Title: Drosophila melanogaster p8 RH17958p [Q9VKC5]

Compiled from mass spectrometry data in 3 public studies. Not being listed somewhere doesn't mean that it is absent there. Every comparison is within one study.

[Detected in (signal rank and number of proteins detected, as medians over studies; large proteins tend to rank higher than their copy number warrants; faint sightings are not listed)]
  prepupa: rank 2000 of 6900 (1 study)

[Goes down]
  P. entomophila infection (6 h) vs uninfected — dissected guts of adult male Drosophila melanogaster — 3-fold (n=5)
  P. entomophila infection (16 h) vs uninfected — dissected guts of adult male Drosophila melanogaster — 2.6-fold (n=5)
  P. entomophila infection (16 h) vs uninfected — dissected guts of adult female Drosophila melanogaster — 3.3-fold (n=5)
  Lsp2 knockdown vs control — Drosophila melanogaster prepupae — 2.5-fold (n=6)

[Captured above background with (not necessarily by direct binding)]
  meta-loop anchor L24_A32 DNA vs control DNA pull-down — DNA pull-downs of in vitro assembled chromatin from Drosophila melanogaster embryo extract incubated with adult head nuclear extract — 2.6-fold (n=3)